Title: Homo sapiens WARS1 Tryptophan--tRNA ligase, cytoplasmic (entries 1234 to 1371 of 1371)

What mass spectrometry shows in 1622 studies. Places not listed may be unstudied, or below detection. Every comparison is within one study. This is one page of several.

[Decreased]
3 months after liposomal amphotericin B treatment vs active disease before treatment [plasma-derived extracellular vesicles from patients with visceral leishmaniasis]: 6.3× (n=3, technical repeats)
adipogenic differentiation (14 days) vs undifferentiated [human bone marrow-derived mesenchymal stromal cells expanded in culture]: 6.8× (n=5)
3D culture vs 2D culture [human C3A hepatocellular carcinoma cells]: 1.6× (n=3)
ERRα shRNA knockdown vs control shRNA [human Caki-1 clear cell renal carcinoma cells]: 1.8× (n=3)
cortical organoids (IDMA medium) vs undifferentiated iPSCs [10-week cortical organoids differentiated from human induced pluripotent stem cells vs human induced pluripotent stem cells (UCLiOO017-A-1 line)]: 2.1× (n=3)
cortical organoids (BrainPhys medium) vs undifferentiated iPSCs [10-week cortical organoids differentiated from human induced pluripotent stem cells vs human induced pluripotent stem cells (UCLiOO017-A-1 line)]: 3.3× (n=3)
rosiglitazone vs solvent control [adipocytes differentiated in culture from stromal vascular fraction cells of human subcutaneous adipose tissue]: 3.8× (n=7)
neoplastic parenchyma vs histologically healthy acinar parenchyma [microdissected parenchymal regions of pancreas from pancreatic ductal adenocarcinoma patients]: 1.8× (n=9)
NAA35 knockout vs wild type [human HAP1 cells]: 2.2× (n=4)
NAA38 knockout vs wild type [human HAP1 cells]: 2.4× (n=4)
gefitinib-resistant HCC827/GR vs parental HCC827 [human HCC827 lung adenocarcinoma cells]: 3.5× (n=3)
chronic heat stress 39 °C for 4 days vs 37 °C, wild type [human HEK293T cells]: 2.2× (n=3)
day 12 of HC3X differentiation vs day 0 undifferentiated [human induced pluripotent stem cells undergoing hepatogenic differentiation]: 1.5× (n=4)
MG132 (from 2 h after infection) vs no MG132, in vaccinia virus infection at 12 h [human HFFF-TERT fibroblasts]: 1.3× (n=3)
venetoclax-azacitidine resistant subline vs parental [human HL-60 acute myeloid leukemia cells]: 1.7× (n=4)
RSL3 vs vehicle (DMSO) [human HT-1080 fibrosarcoma cells]: 1.3× (n=3)
day 2 vs day 0 of neuronal differentiation [H9 human embryonic stem cells differentiating into induced neurons by NGN2 induction]: 1.3× (n=2)
day 4 vs day 0 of neuronal differentiation [H9 human embryonic stem cells differentiating into induced neurons by NGN2 induction]: 1.6× (n=2)
day 6 vs day 0 of neuronal differentiation [H9 human embryonic stem cells differentiating into induced neurons by NGN2 induction]: 1.7× (n=2)
day 15 vs day 9 of differentiation [human iPSC-derived NGN2-induced glial-free excitatory neurons (igNeurons) differentiated from iPSCs]: 1.8× (n=3)
JC polyomavirus infection (day 14) vs mock infection [small extracellular vesicles from the supernatant of human iPSC-derived astrocytes]: 2× (n=4)
JC polyomavirus infection (day 21) vs mock infection [small extracellular vesicles from the supernatant of human iPSC-derived astrocytes]: 2× (n=4)
day 60 vs day 5 of maturation, wild type [human iPSC-derived cardiomyocytes]: 2.1× (n=3)
day 60 vs day 5 of maturation, cTnC D65A mutant [human iPSC-derived cardiomyocytes]: 2× (n=3)
day 5 vs day 0 of doxycycline-induced NGN3 differentiation [human NGN3-inducible iPSC-derived neurons (NGN3m line) differentiated in culture]: 1.5× (n=3)
H1N1 (MOI 5, 5 days) vs mock infection [human iPSC-derived (KOLF2.1J) neurons differentiated for 21 days]: 1.5× (n=3)
HSV-1 (MOI 1, 5 days) vs mock infection [human iPSC-derived (KOLF2.1J) neurons differentiated for 21 days]: 2.3× (n=3)
day 11 of differentiation vs day 0 iPSCs [human Ff-I01 iPSCs differentiated into hepatocyte-like cells in 2D culture]: 2× (n=3)
day 13 of differentiation vs day 0 iPSCs [human Ff-I01 iPSCs differentiated into hepatocyte-like cells in 2D culture]: 3.3× (n=3)
day 17 of differentiation vs day 0 iPSCs [human Ff-I01 iPSCs differentiated into hepatocyte-like cells in 2D culture]: 6.6× (n=2)
day 21 of differentiation vs day 0 iPSCs [human Ff-I01 iPSCs differentiated into hepatocyte-like cells in 2D culture]: 3× (n=3)
RNF19B activation vs non-targeting control, both after CTL019 CAR-T cells [human JeKo-1 mantle cell lymphoma cells with CRISPR activation]: 1.8× (n=3)
lung tumor vs normal tumor-adjacent tissue [lung tissue of non-small cell lung cancer patients]: 1.6× (n=25)
M2a vs M1 polarization, both in 2D culture [human macrophages cultured on type I collagen]: 5.4× (n=2)
M2a vs M1 polarization, both in 3D collagen gel [human macrophages cultured on type I collagen]: 5.7× (n=2)
co-culture with neural progenitor cells vs spheroids alone [human MCF-7 breast cancer cells FACS-sorted from 3D spheroids]: 1.7× (n=4)
M2a (M-CSF, then IL-4 and IL-13) vs M1 (GM-CSF, then LPS and IFN-γ) [primary human monocyte-derived macrophages differentiated in vitro from blood CD14+ monocytes]: 6.5× (n=4)
M2c (M-CSF, then IL-10) vs M1 (GM-CSF, then LPS and IFN-γ) [primary human monocyte-derived macrophages differentiated in vitro from blood CD14+ monocytes]: 8.6× (n=4)
ALKAL2 with lorlatinib vs ALKAL2 alone, 24 h [human NB1 neuroblastoma cells]: 1.4× (n=2)
pancreatoblastoma vs normal [formalin-fixed paraffin-embedded pancreas tissue from people]: 2.2× (n=9)
5 uM brequinar (24 h) vs DMSO [human PaTu-8902 pancreatic cancer cells]: 1.7× (n=3)
day 8 vs day 0 of neuronal induction, 3D culture [human ReNcell neural stem cells differentiated into neurons]: 1.4× (n=2)
day 18 vs day 0 of neuronal induction, 3D culture [human ReNcell neural stem cells differentiated into neurons]: 1.6× (n=2)
HFrEF with right ventricular dysfunction vs non-failing donor hearts [right ventricular myocardium of human hearts]: 1.5× (n=10)
FLCN knockout vs FLCN wild-type [human RPTEC/TERT1 renal proximal tubular epithelial cells]: 1.6× (n=3)
ST8Sia2 siRNA silencing vs transfection reagent alone, both infected with T. cruzi [human SH-SY5Y neuroblastoma cells infected with Trypanosoma cruzi]: 1.7× (n=3)
synovial sarcoma vs undifferentiated pleomorphic sarcoma [formalin-fixed paraffin-embedded soft tissue sarcoma tumours from patients]: 2.4× (n=8)
FB23-2 (8 µM, 24 h) vs DMSO [patient-derived SU-DIPGXIII diffuse midline glioma cells]: 1.8× (n=3)
oxaliplatin vs untreated, both with OGT knockdown [human SW620 colorectal cancer cells]: 3.7× (n=3)
hypospermatogenesis vs obstructive azoospermia with normal spermatogenesis [formalin-fixed paraffin-embedded testis biopsies from men with azoospermia]: 1.5× (n=9)
Sertoli cell only syndrome vs obstructive azoospermia with normal spermatogenesis [formalin-fixed paraffin-embedded testis biopsies from men with azoospermia]: 3.6× (n=9)
Sertoli cell only syndrome vs hypospermatogenesis [formalin-fixed paraffin-embedded testis biopsies from men with azoospermia]: 2.3× (n=9)
2-bromopalmitate vs DMSO vehicle [PMA-differentiated human THP-1 macrophages stimulated with LPS and IFNγ for 3 h]: 2.4× (n=3)
fucoidan (50 µg/ml) vs no fucoidan, both M1-like polarized [PMA-differentiated human THP-1 macrophages]: 2.7× (n=3)
type B3 thymoma vs type A thymoma [human thymus tissue]: 1.7× (n=5)
2% DMSO vs N2B27 medium without DMSO [human naive pluripotent stem cells differentiated in 2D culture toward trophectoderm]: 1.8×
TBXT-inhibiting DARPin D4 vs control DARPin E3_5, both with non-targeting sgRNA [human UM-Chor1 chordoma cells expressing Cas9]: 2.1× (n=3)
TBXT-inhibiting DARPin D4 vs control DARPin E3_5, both with IGFBP3 knockout [human UM-Chor1 chordoma cells expressing Cas9]: 1.8× (n=3)

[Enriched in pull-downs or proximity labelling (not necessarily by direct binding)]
anti-PP4C vs IgG, control shRNA [immunoprecipitates from human 59M ovarian cancer cells]: quantified only in ctrl PP4C IP (n=3)
anti-PPP4R3B vs IgG, control shRNA [immunoprecipitates from human 59M ovarian cancer cells]: quantified only in ctrl R3B IP (n=3)
IL-23alpha co-IP vs empty vector, both UV-irradiated [co-immunoprecipitates from transfected human cells]: 2.9× (n=3)
NDUFA9 pull-down vs mitochondrial-targeted control, empty vector, DMSO [streptavidin pull-downs of mitochondrial fractions from human cultured cells expressing TurboID (BF) fusions]: 2× (n=3)
anti-p110alpha pull-down vs IgG control [immunoprecipitates from human EFE184 endometrial cancer cells]: quantified only in p110alpha IP (n=3)
BirA*-FLAG-HDLBP induced (doxycycline) vs uninduced, both with biotin [streptavidin pull-downs of biotinylated proteins from human HEK293 Flp-In T-REx cells carrying BirA*-FLAG-HDLBP]: 3.5× (n=2)
nsp1-BioID2 pull-down vs BioID2-HA control pull-down [streptavidin pull-downs of biotinylated proteins from human HEK293 cells expressing BioID2 fusions]: 6.6× (n=2)
alkyne probe ABP865 pull-down vs DMSO [streptavidin pull-downs of probe-labelled HEK293 cell lysate]: 4.6× (n=3)
SFB-FAM134B pull-down vs SFB-empty pull-down, both with non-targeting siRNA [pull-downs of SFB-tagged proteins from human HEK293T cells]: 3× (n=3)
probe-labelled vs no-probe control, in normal tumor-adjacent tissue [normal tumor-adjacent lung tissue of non-small cell lung cancer patients]: 2.1× (n=10)
probe-labelled vs no-probe control, in tumor tissue [lung tumor tissue of non-small cell lung cancer patients]: 2.5× (n=10)
ERα BAR vs no-primary-antibody control [BAR pull-downs from human MCF7 cells]: 2.7× (n=3)
biotin-labelled surface pull-down vs no-biotin control [surface-biotinylated proteins from human NCH82 glioblastoma cells]: quantified only in NCH82 biotin (n=3)
biotin-labelled surface pull-down vs no-biotin control [surface-biotinylated proteins from human U-87 MG glioblastoma cells]: quantified only in U87 biotin (n=3)

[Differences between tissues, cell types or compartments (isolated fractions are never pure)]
embryonal carcinoma cells vs foreskin fibroblasts [Homo sapiens]: 2.1× higher (n=3)
primary adipocytes vs stromal vascular fraction [Homo sapiens]: 2.3× lower (n=7)
EV-rich SEC fraction vs bulk protein SEC fraction [Homo sapiens ascites]: 3× higher (n=12)
blood outgrowth endothelial cells vs umbilical vein endothelial cells, both untreated [Homo sapiens]: 2.5× higher (n=3)
density fraction 4 (endo-lysosomal-enriched EVs) vs fraction 1 (plasma membrane-enriched EVs) [extracellular vesicles isolated by density gradient from postmortem brain tissue of individuals with Alzheimer's disease]: 2× lower (n=8)
density fraction 7 (mitochondria-enriched EVs) vs fraction 4 (endo-lysosomal-enriched EVs) [extracellular vesicles isolated by density gradient from postmortem brain tissue of individuals with Alzheimer's disease]: 2.7× lower (n=8)
density fraction 8 vs fraction 1 [extracellular vesicles isolated by density gradient from postmortem brain tissue of individuals with Alzheimer's disease]: 3.9× lower (n=5)
milk fat globule membrane fraction vs intact milk fat globules [washed milk fat globules from human breast milk]: 2.1× lower (n=12)
immune-enriched vs tumor-enriched cellular neighborhood [archival FFPE triple-negative breast cancer tissue, laser-microdissected cellular neighborhoods]: 1.8× higher (n=4)
CAF secretome vs colorectal cancer cell secretome [Homo sapiens culture medium]: 1.5× higher (n=9)
nucleus vs cytosol, resting cells [Homo sapiens CD4+ T cells]: 7× lower (n=3)
membrane/organelle fraction vs cytosol, resting cells [Homo sapiens CD4+ T cells]: 3.6× lower (n=3)
isolated cerebral vessels vs bulk cortical tissue [cortical brain tissue of healthy adult humans]: 3.6× lower (n=4)
nucleus vs cytoplasm in mock-infected cells [Homo sapiens cultured cells]: 9.6× lower (n=4)
exomeres vs extracellular vesicle pellet, 2D culture [conditioned medium of human DiFi colorectal cancer cells]: 2.9× higher (n=3)
supermeres vs extracellular vesicle pellet, 2D culture [conditioned medium of human DiFi colorectal cancer cells]: 3× higher (n=3)
embryonic stem cells vs foreskin fibroblasts [Homo sapiens]: 1.5× lower (n=3)
epithelium overlying fibroblastic foci vs IPF alveoli [laser-capture microdissected formalin-fixed lung tissue from humans]: 3.6× lower (n=11)
fibroblasts vs embryonic stem cells [Homo sapiens]: 2.2× lower (n=3)
fibroblastic focus vs adjacent alveoli [Homo sapiens]: 7× lower (n=6)
fibroblastic foci vs IPF alveoli [laser-capture microdissected formalin-fixed lung tissue from humans]: 2.5× lower (n=12)
fibroblasts vs iPSCs [Homo sapiens]: 1.9× higher (n=3)
nuclear vs cytoplasmic fraction, mock-infected [Homo sapiens foreskin fibroblasts]: 16× lower (n=3)
tumor cell regions vs cancer-associated fibroblast regions [Homo sapiens]: 1.8× lower (n=3)
HBMEC/ciB vs hCMEC/D3 plasma membrane [Homo sapiens plasma membrane]: 3.4× higher (n=3)
immortalized HCMEC/D3 cells vs primary HBMVEC [Homo sapiens]: 5.6× lower (n=3)
nuclear fraction vs cytoplasmic fraction [Homo sapiens HEK293F cells]: 13× lower (n=4)
microsomes vs cell lysate [human HEK293T cells expressing cleavable epitope-tagged REEP5]: 1.5× lower (n=3)
microsomes vs cell lysate [human HEK293T cells expressing cleavable epitope-tagged SEC61b]: 1.6× lower (n=3)
hepatic stellate cells vs hepatocytes [Homo sapiens]: 37× higher (n=3)
HepG2 cells vs PH5CH hepatocytes [Homo sapiens]: 2× higher (n=3)
Huh-7 Lunet hepatoma cells vs HEK293 cells [Homo sapiens]: 2.2× lower (n=4)
HUVECs vs iPSCs [Homo sapiens]: 3.4× higher (n=3)
neurites vs somata, wild-type ZNF804A [Homo sapiens iPSC-derived cortical neurons]: 2.2× higher (n=5)
KURAMOCHI vs OVSAHO cells [Homo sapiens]: 2.2× lower (n=6)
KURAMOCHI vs NIHOVCAR3 cells [Homo sapiens]: 1.6× lower (n=6)
KURAMOCHI vs CAOV3 cells [Homo sapiens]: 6.1× lower (n=6)
CD44-negative GLAST-negative oligodendrocyte-like cells vs CD44-positive GLAST-positive astrocyte-like cells [sorted cells of the IDH1-mutant astrocytoma-derived line LGG275 after growth factor withdrawal]: 1.5× lower (n=3)
liver sinusoidal endothelial cells vs hepatocytes [Homo sapiens]: 96× higher (n=3)
MCF-7 vs HEK293 cells [Homo sapiens]: 1.6× higher (n=3)
monocytes vs CD8+ T cells [Homo sapiens]: 3.7× higher (n=4)
nucleus vs whole cell input [human neural stem cells]: 2.6× lower (n=4)
nucleus vs cytosol [human neural stem cells]: 3.3× lower (n=4)
stroma vs tumor epithelium [Homo sapiens]: 1.6× higher (n=15)
RKO cells vs iPSCs [Homo sapiens]: 1.6× higher (n=3)
RS4;11 B-ALL cells vs EBV B lymphoblastoid cells [Homo sapiens cell surface]: 7.4× lower (n=3)
small extracellular vesicles vs cell lysate [human SW480 colorectal cancer cells]: 2.2× higher (n=3)
large extracellular vesicles vs cell lysate [human SW480 colorectal cancer cells]: 3.3× higher (n=3)
small membrane-bound remnants vs cell lysate [human SW480 colorectal cancer cells]: 3.9× higher (n=3)
large extracellular vesicles vs cell lysate [human SW620 colorectal cancer cells]: 1.6× higher (n=3)
fibroblast-like synoviocytes vs mesenchymal stromal cells [Homo sapiens]: 3.4× lower (n=5)
extruded nanovesicles vs whole cell lysate [Homo sapiens trophectoderm stem cells]: 68× lower (n=5)

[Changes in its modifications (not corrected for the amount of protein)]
K111 acetylation (P23381): HDAC3 knockout with catalytically inactive HDAC3 vs wild type [human HAP1 cells]: 1.7× lower (n=3)
K253 acetylation (P23381): HDAC3 knockout with catalytically inactive HDAC3 vs wild type [human HAP1 cells]: 1.4× lower (n=3)
K253 GlyGly(K) remnant of ubiquitin and ISG15 conjugation (P23381): ISG15 knockdown vs control [lipid droplets isolated from oleic acid-treated, Mycobacterium tuberculosis-infected human THP-1 macrophages]: 1.9× lower (n=3)
S467 phosphorylation (P23381): CT45 siRNA vs control siRNA, carboplatin [human 59M ovarian cancer cells]: 2.1× lower (n=4)
S467 phosphorylation (P23381): advanced heart failure vs non-failing control [left ventricle myocardium of adult humans]: 2.3× lower (n=8)
S467 phosphorylation (P23381): glucagon vs vehicle [human hepatocellular carcinoma cells, phosphopeptide-enriched]: 3.2× higher (n=4)
S467 phosphorylation (P23381): long-term estrogen-deprived (LTED) vs parental, both serum-starved and unstimulated [human MCF7 breast cancer cells]: 3× higher (n=3)
S467 phosphorylation (P23381): long-term estrogen-deprived (LTED) cells in their own estrogen-free medium vs parental cells in normal medium [human MCF7 breast cancer cells]: 4.1× higher (n=3)
S467 phosphorylation (P23381): 18 nM carfilzomib (24 h) vs DMSO [human MM.1S multiple myeloma cells]: 5.4× higher (n=3)
S467 phosphorylation (P23381): M2a (M-CSF, then IL-4 and IL-13) vs M1 (GM-CSF, then LPS and IFN-γ) [primary human monocyte-derived macrophages differentiated in vitro from blood CD14+ monocytes]: 8.2× lower (n=4)
S467 phosphorylation (P23381): cisplatin for 24 h vs untreated, V5 control cells [human OVCAR5 ovarian cancer cells]: 2× lower (n=4)
S467 phosphorylation (P23381): cisplatin for 24 h vs untreated, V5-CT45 cells [human OVCAR5 ovarian cancer cells]: 3.1× lower (n=4)
S467 phosphorylation (P23381): vvDD-IL2 vaccinia virus infection vs mock [human PANC-1 pancreatic carcinoma cells]: 1.4× lower (n=4)
S467 phosphorylation (P23381): 10 µM L41 (72 h) vs untreated [human U251 glioblastoma cells]: 1.8× lower (n=4)